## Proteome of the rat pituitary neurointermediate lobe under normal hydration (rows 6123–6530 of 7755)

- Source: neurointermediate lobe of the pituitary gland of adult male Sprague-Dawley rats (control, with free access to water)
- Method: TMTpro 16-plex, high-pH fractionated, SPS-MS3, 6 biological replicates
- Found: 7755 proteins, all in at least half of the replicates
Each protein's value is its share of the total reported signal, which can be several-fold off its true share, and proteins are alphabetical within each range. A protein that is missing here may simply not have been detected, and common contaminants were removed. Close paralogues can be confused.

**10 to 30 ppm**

| gene | accession |
| --- | --- |
| A0A096MJR6 | A0A096MJR6 |
| A0A0G2JXG5 | A0A0G2JXG5 |
| A0A0G2K0U9 | A0A0G2K0U9 |
| A0A0G2K7N7 | A0A0G2K7N7 |
| A4galt | Q9JI93 |
| AABR07028748.1 | F1M269 |
| Abcg1 | Q9EPG9 |
| Abi3bp | F1M9R4 |
| Acot8 | Q8VHK0 |
| Acsl5 | F1LPB3 |
| Actl6b | P86173 |
| Adal | Q5FVI8 |
| Adam15 | Q9QYV0 |
| Afg1l | Q32PX9 |
| Agrp | F1MAG1 |
| Akap1 | D4A9M6 |
| Akap17a | F1MAF2 |
| Akap6 | G3V6M0 |
| Akap8l | A0A0G2K0P0 |
| Aldh1a3 | A9EEP5 |
| Aldh1l1 | P28037 |
| Aldh3b1 | Q5XI42 |
| Alg8 | Q497D1 |
| Anapc13 | D4A427 |
| Ankrd34a | Q5BJT1 |
| Antxr1 | Q0PMD2 |
| Apaf1 | Q9EPV5 |
| Apoc3 | A0A0G2K8Q1 |
| Arhgap6 | D4A5T6 |
| Arhgef25 | Q6P720 |
| Armcx4 | D3ZV39 |
| Asic2 | Q62962 |
| Atpaf1 | D3ZY50 |
| Atxn1l | D3ZBC4 |
| B3gat3 | B2GV35 |
| B9d1 | P0C5J2 |
| Bche | Q9JKC1 |
| Bcl7c | D3ZUL4 |
| Bfar | Q5PQN2 |
| Bicd2 | Q496Z1 |
| Bnip3 | Q9ET45 |
| Bola1 | Q06C60 |
| Bop1 | Q562C2 |
| Brd8 | E9PTN1 |
| Brd9 | D4ACF5 |
| C17h5orf24 | M0R469 |
| C1qtnf4 | B5DF52 |
| C6 | Q811M5 |
| Caap1 | G3V6Y7 |
| Cacfd1 | D4A9I3 |
| Calcoco1 | Q66HR5 |
| Caly | P58821 |
| Ccdc127 | Q6PEB9 |
| Ccdc134 | Q5M862 |
| Ccdc136 | D4AAR7 |
| Ccdc184 | Q4V8F1 |
| Cd1d1 | G3V837 |
| Cd38 | Q64244 |
| Cd55 | A9CMA5 |
| Cdc42ep4 | B1WC33 |
| Cdk1 | P39951 |
| Cers4 | D3ZU86 |
| Chchd10 | Q63ZY8 |
| Chd1l | D4ACG6 |
| Chmp1b | B4F787 |
| Chmp4bl1 | D4A9Z8 |
| Chpf2 | D4ADR5 |
| Chsy1 | D3ZRM3 |
| Ciao3 | Q5BK18 |
| Ciz1 | F1LV60 |
| Clcn2 | O54821 |
| Cldn10 | G3V7A9 |
| Clec2g | B8PS70 |
| Coil | E9PTJ1 |
| Col5a1 | G3V763 |
| Cox19 | D3ZIS5 |
| Crh | P01143 |
| Cry2 | Q923I8 |
| Crybb1 | P02523 |
| Cttnbp2 | Q2IBD4 |
| Cwc22 | F1LY38 |
| Ddx27 | B1H269 |
| Ddx56 | A0A0G2K0E0 |
| Def8 | Q4V8I4 |
| Dennd1b | D3Z8F6 |
| Dgkb | F1LP01 |
| Dhx35 | A0A0G2JTM6 |
| Dhx8 | Q6TXG4 |
| Dlgap3 | G3V7T8 |
| Dnajc17 | D3ZSC8 |
| Dner | A0A1W2Q656 |
| Dnph1 | O35820 |
| Dpy19l3 | D4A9G5 |
| Dtnb | P84060 |
| Dtnbp1 | Q5M834 |
| E2f4 | D4A9V4 |
| Efhc1 | D3ZD71 |
| Efnb2 | B2B9A9 |
| Egfr | E7CXR8 |
| Eid2 | D4ACB5 |
| Eif1b | B5DFN1 |
| Ercc3 | Q4G005 |
| Exosc3 | D3ZT51 |
| Ext1 | G3V901 |
| F10 | Q63207 |
| F11 | A0A0G2K4I9 |
| F3 | Q66HI4 |
| Fabp4 | Q9R290 |
| Fam126a | D4AE31 |
| Fam126b | Q4V7D4 |
| Fam134c | B2GV94 |
| Fam171b | D3ZTG3 |
| Fam175a | G3V696 |
| Fam210b | B2RYM8 |
| Fam234a | Q5M7W6 |
| Fam84b | D3ZV96 |
| Fbxl15 | D4ABB4 |
| Fbxo18 | F1M298 |
| Fbxo21 | F1M5Q6 |
| Fbxo28 | B2RZ28 |
| Fbxw8 | P0DL28 |
| Fdft1 | Q02769 |
| Fgf9 | P36364 |
| Flrt3 | B1H234 |
| Fmn2 | A0A0G2JZ27 |
| Frmd6 | F1LR29 |
| Frs2 | A0A0G2JZZ5 |
| Fut11 | Q68FV3 |
| Fv1 | F1LMA5 |
| Fyb1 | D3ZIE4 |
| Fzd5 | Q8CHL0 |
| Gabarap | P60517 |
| Gcfc2 | D4A3Z4 |
| Gfra2 | Q792X9 |
| Gmeb1 | Q9QUZ8 |
| Gnai3 | P08753 |
| Gng11 | P61954 |
| Gpat3 | Q4V8J4 |
| Gpnmb | Q9QZF6 |
| Gpr108 | Q6P6V6 |
| Gpx2 | A0A0G2K278 |
| Gramd1b | D3ZYJ5 |
| Gria4 | A0A0G2JU28 |
| Gstt3 | D3Z8I7 |
| Gtf2a1 | O08949 |
| Gtf2a2 | O08950 |
| Gypc | Q6XFR6 |
| Heatr5a | F1LSK5 |
| Hexim1 | Q5M9G1 |
| Hist2h2ab | D3ZWE0 |
| Hist2h2be | D4A817 |
| Hmgcll1 | D4A5C3 |
| Hmgcs1 | P17425 |
| Hmgn2 | Q4KLJ0 |
| Hmox1 | P06762 |
| Iba57 | D4ADG2 |
| Icoslg | F1LVL2 |
| Imp3 | B2RZ12 |
| Imp4 | Q5PQR5 |
| Ints12 | Q68FR3 |
| Ipo13 | Q496Z3 |
| Itgb3 | Q8R2H2 |
| Itpk1 | D3ZQM7 |
| Kat8 | Q5XI06 |
| Kazn | Q5FWS6 |
| Kcnd2 | Q63881 |
| Kcnh2 | O08962 |
| Kdelr3 | B1WC77 |
| Keap1 | P57790 |
| Klhdc5 | D4A9Z3 |
| Klhl9 | B5DEL5 |
| Ldlrap1 | D3ZAR1 |
| Leng9 | D3ZWP2 |
| Lmf1 | D3ZF16 |
| Lmo4 | Q5PPG8 |
| LOC100359600 | M0R7I0 |
| LOC100363361 | D3ZT56 |
| LOC100910751 | E9PTB3 |
| LOC100911987 | D3ZNA3 |
| LOC100912006 | G3V858 |
| LOC171161 | Q63015 |
| LOC317456 | Q6TXI6 |
| LOC682988 | B0BN39 |
| LOC685152 | D4A509 |
| LOC685834 | D4A538 |
| Lrch4 | E9PSW6 |
| Lrrc16b | A0A0H2UHV1 |
| Lrrc24 | A0JPN8 |
| Ltbp4 | D4A917 |
| Lyrm5 | D4AD58 |
| M0R6B4 | M0R6B4 |
| M0R970 | M0R970 |
| Maea | Q5RKJ1 |
| Map3k2 | F1M9D0 |
| Map4k3 | R9PXT4 |
| Masp2 | A2VCV7 |
| Mcm4 | G3V681 |
| Mcmbp | B1H268 |
| Meaf6 | B0BNB4 |
| Med12 | A0A096MKF8 |
| Med15 | G3V684 |
| Med20 | Q5XIE9 |
| Med28 | P68943 |
| Med6 | B0BNE1 |
| Mettl18 | Q4KM84 |
| Mfng | Q6P776 |
| Mfsd11 | D3ZEI8 |
| Mgat3 | Q02527 |
| Miga1 | A0A0G2K2T2 |
| Mindy1 | Q5BJQ2 |
| Mmp15 | D3ZCG5 |
| Mon1a | B1WC06 |
| Mpzl1 | Q6AYT8 |
| Mrpl10 | D3ZX69 |
| Mrpl38 | Q5PQN9 |
| Mrpl4 | D4A131 |
| Mt1a | Q53Z83 |
| Mterf2 | Q5XIE2 |
| Mtfp1 | Q5XIG9 |
| Mx1 | Q499S4 |
| Naa20 | B2RZ44 |
| Nbn | Q9JIL9 |
| Ndc1 | Q6AXN4 |
| Ndufa10l1 | A0A1W2Q6F8 |
| Nip30 | Q6AY90 |
| Nmb | D4A1W6 |
| Noc3l | D4AB23 |
| Nop2 | D4ACW1 |
| Nosip | D3ZH12 |
| Npm3 | D3ZYK9 |
| Nptx1 | P47971 |
| Nsrp1 | Q4FZU3 |
| Nt5c1a | D3ZVD3 |
| Nxt1 | B2RZ65 |
| Park2 | A0A1S7IWU1 |
| Parp4 | A0A096MK99 |
| Pbx1 | B1WC30 |
| Pcmtd2 | D3ZY20 |
| Pdcd2l | D3ZSC2 |
| Pde8b | Q76KC5 |
| Pdgfd | Q9EQT1 |
| Pdlim3 | A0A0G2JSM3 |
| Phc1 | D3ZVD1 |
| Phospho2 | Q66HC4 |
| Phrf1 | Q63625 |
| Pip5k1a | D3ZSI8 |
| Pkib | Q8R4R3 |
| Plekha2 | F1LXA9 |
| Poc5 | Q4V891 |
| Pomt1 | Q99PR0 |
| Pot1 | A0A0G2JX31 |
| Ppp1cc | P63088 |
| Ppp4r4 | A0A0G2JV26 |
| Prkrip1 | B0BMS9 |
| Prune2 | Q5BJR4 |
| Psd | G3V8J5 |
| Psmg2 | D3ZAQ4 |
| Ptk2b | P70600 |
| Ptplb | D3ZHG0 |
| Ptpn13 | G3V9S3 |
| Rab11a | P62494 |
| Rab11fip2 | D3ZD48 |
| Rab13 | P35286 |
| Rabggtb | Q6P9Y2 |
| Rabl2a | A0A0G2QC52 |
| Rac3 | M0R5T4 |
| Rap2a | A0A0G2JTW1 |
| Rbm33 | D3ZTA8 |
| Rbm47 | Q66H68 |
| Rbms1 | A0A0G2K4R7 |
| Rem2 | A0JPL9 |
| Resp18 | A0A0G2JZD6 |
| Retreg2 | A0A0G2K1U5 |
| Rfesd | D3ZF58 |
| Rfxap | Q4KM44 |
| RGD1304624 | D4A3D3 |
| RGD1305587 | B0BMZ1 |
| RGD1307443 | P0CI71 |
| RGD1308139 | D3ZXL5 |
| RGD1309188 | D3ZEG8 |
| RGD1559441 | F1M1I3 |
| RGD1560065 | D4A6E8 |
| RGD1560212 | A0JPQ5 |
| RGD1562713 | D3ZIM7 |
| RGD1562747 | D3ZPT1 |
| RGD1563300 | D3Z8Q4 |
| RGD1566099 | B2RYR4 |
| Rgl2 | Q6MGC5 |
| Rgn | Q03336 |
| Rhd | O88298 |
| Rnaseh2b | Q5XI96 |
| Rnf220 | D4AA66 |
| Rpf1 | B2RYS7 |
| Rras | D3Z8L7 |
| S100a1 | P35467 |
| Sacs | D4A1D3 |
| Samd14 | Q5BJU3 |
| Saraf | Q6AYN2 |
| Selenoh | A0A0G2K8K5 |
| Serpinb9d | D4A392 |
| Sh3bgrl2 | D4ADA8 |
| Sh3d19 | D3Z8S0 |
| She | D4A529 |
| Shpk | Q3MID4 |
| Sipa1l2 | F1M8G8 |
| Slc11a2 | A0A140TAD8 |
| Slc15a4 | A0A0G2JSH0 |
| Slc16a7 | Q63344 |
| Slc1a5 | A0A0F7R4W9 |
| Slc22a5 | B2GUV4 |
| Slc25a16 | P16261 |
| Slc25a29 | Q5HZE0 |
| Slc29a3 | Q80WK7 |
| Slc30a5 | D3ZY54 |
| Slc35a3 | Q6AXR5 |
| Slc44a4 | Q6MG71 |
| Slc4a1ap | D3ZTF1 |
| Slc4a7 | A0A0K0WYI6 |
| Slc8a3 | P70549 |
| Slco2b1 | Q9JHI3 |
| Smc2 | D4A5Q2 |
| Smyd5 | D3ZII8 |
| Snrnp27 | D3ZR17 |
| Sntg2 | D3ZR12 |
| Snu13 | P55770 |
| Snx14 | D3ZLX0 |
| Spata13 | D3ZWB4 |
| Spen | F1M455 |
| Spg20 | Q4FZR7 |
| Srsf10 | Q4KM38 |
| Ssh1 | F1LWM1 |
| Ssna1 | B2RZ20 |
| Sssca1 | D3ZG88 |
| St14 | Q9JJI7 |
| Stk19 | Q6P7Q3 |
| Stk33 | D4A165 |
| Ston1 | Q7TNJ9 |
| Sytl2 | B5DFB1 |
| Taf5 | D3ZH66 |
| Taf6 | Q498R0 |
| Tanc1 | G3V917 |
| Tarsl2 | Q5XI17 |
| Tax1bp3 | A0A1W2Q5Z6 |
| Tbl3 | Q5U2W5 |
| Tbxas1 | P49430 |
| Tcf4 | F1LQ90 |
| Tctex1d2 | D4ADI6 |
| Tdrp | Q498E2 |
| Telo2 | D3ZQ30 |
| Tepsin | G3V8Y7 |
| Them6 | Q5XIE1 |
| Thoc3 | B5DEY5 |
| Tm7sf2 | Q5BK21 |
| Tma7 | D3ZZW2 |
| Tmbim6 | P55062 |
| Tmem115 | D3ZE59 |
| Tmem177 | Q4KM93 |
| Tmem63b | D4A105 |
| Tmem9 | B5DFJ7 |
| Tmub1 | Q53AQ4 |
| Tnik | A0A0G2K490 |
| Tom1l1 | B5DFM1 |
| Tra2a | B1WC25 |
| Trabd | D3ZML4 |
| Trim27 | B5DFI5 |
| Trim35 | G3V769 |
| Trmt112 | B2RYS9 |
| Tsc22d3 | Q9EQZ1 |
| Tspan31 | Q5U1V9 |
| Tspan33 | D3Z967 |
| Tssc4 | Q5XIB1 |
| Ttc4 | A0A140UHY1 |
| Ttc9c | Q6P5P3 |
| Tubgcp5 | D4A2A9 |
| Tusc3 | Q6AY49 |
| Ubc | Q63654 |
| Ube2e3 | F7F5A1 |
| Ube2g1 | P62255 |
| Ulk3 | D3ZHP7 |
| Unc119 | Q62885 |
| Upf3b | D3ZBE8 |
| Uprt | D4ABC7 |
| Urb2 | D4AAN0 |
| Usp16 | Q2KJ09 |
| Usp33 | F1LPJ7 |
| Vamp3 | P63025 |
| Vcam1 | P29534 |
| Vma12 | Q5BK13 |
| Vps9d1 | B2RYG3 |
| Wdr59 | D3ZGZ9 |
| Wdsub1 | A0A0H2UHE3 |
| Wdtc1 | D4A7Z0 |
| Wipf1 | Q6IN36 |
| Wls | Q6P689 |
| Wwc3 | M0R8P6 |
| Xrcc1 | Q9ESZ0 |
| Yipf5 | Q7TPI8 |
| Yipf6 | Q4QQU5 |
| Yod1 | Q32Q05 |
| Ythdc1 | Q9QY02 |
| Zc3h12c | A0A0G2K000 |
| Zdhhc17 | E9PTT0 |
| Zfand5 | B5DF11 |
| Zfp326 | A0A0G2K9Y9 |
| Zfp609 | D4ACN4 |
| Zkscan1 | Q4KLI1 |
| Zmiz1 | D4AE97 |
| Zmynd11 | Q75QC5 |